Cavia porcellus AKT1S1, Uncharacterized protein [H0W661]

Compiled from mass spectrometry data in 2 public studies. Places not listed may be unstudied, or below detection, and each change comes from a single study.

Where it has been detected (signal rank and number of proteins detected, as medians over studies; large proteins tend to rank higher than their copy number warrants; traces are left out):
  retina; #3900 of 6600 (1 study)
  choroid; #4600 of 6700 (1 study)

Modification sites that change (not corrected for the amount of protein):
  T266 phosphorylation (XP_003465543.2): aortic constriction plus isoproterenol heart failure vs sham control, in left ventricle free wall of guinea pig hearts: 1.7-fold lower (n=4)